phosphopyruvate hydratase (CHLRE_12g513200v5), Chlamydomonas reinhardtii

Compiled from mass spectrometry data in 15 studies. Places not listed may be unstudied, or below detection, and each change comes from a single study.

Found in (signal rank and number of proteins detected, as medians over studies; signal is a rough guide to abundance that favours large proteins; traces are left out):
* cultured cells  no. 50 of 2600 (11 studies, middle half 30 to 95)

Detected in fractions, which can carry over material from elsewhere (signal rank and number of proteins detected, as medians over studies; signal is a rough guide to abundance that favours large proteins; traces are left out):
* cultured cells, cilia  no. 38 of 820 (1 study)
* culture medium  no. 43 of 450 (1 study)
* cilia  no. 79 of 1100 (1 study)
* cultured cells, thylakoids  no. 150 of 2200 (1 study)
* cultured cells, membranes  no. 150 of 1800 (1 study)